Aedes aegypti RNA helicase (5577723)

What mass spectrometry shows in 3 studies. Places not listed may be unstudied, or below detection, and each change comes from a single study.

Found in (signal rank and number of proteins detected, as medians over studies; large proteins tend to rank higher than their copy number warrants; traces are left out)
Aag-2 cells  #41 of 1400 (1 study)
Aag-2 cells (Aedes aegypti with Chikungunya virus)  #41 of 1300 (1 study)
midgut  #120 of 2900 (1 study)
embryo (Aedes aegypti with Wolbachia pipientis)  #110 of 1000 (1 study)
testis (Aedes aegypti with Wolbachia pipientis)  #230 of 2400 (1 study)